**SPAC30D11.01c, Uncharacterized family 31 glucosidase C30D11.01c in Schizosaccharomyces pombe**

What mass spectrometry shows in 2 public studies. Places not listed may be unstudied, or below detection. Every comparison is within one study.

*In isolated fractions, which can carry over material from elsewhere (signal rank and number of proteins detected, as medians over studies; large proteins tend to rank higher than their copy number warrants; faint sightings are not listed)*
  cultured cells, culture medium | rank 51 of 2800 (1 study)

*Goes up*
  phosphate-free medium for 4 h vs before starvation, in Schizosaccharomyces pombe whole-cell lysates: 1.7×
  phosphate-free medium for 8 h vs before starvation, in Schizosaccharomyces pombe whole-cell lysates: 2.3×
  phosphate-free medium for 12 h vs before starvation, in Schizosaccharomyces pombe whole-cell lysates: 2.4×
  phosphate-free medium for 24 h vs before starvation, in Schizosaccharomyces pombe whole-cell lysates: 3×
  phosphate starvation for 12 h vs phosphate-replete medium, in culture medium of Schizosaccharomyces pombe cells grown in defined synthetic medium for 12 h: 7.2× (n=3)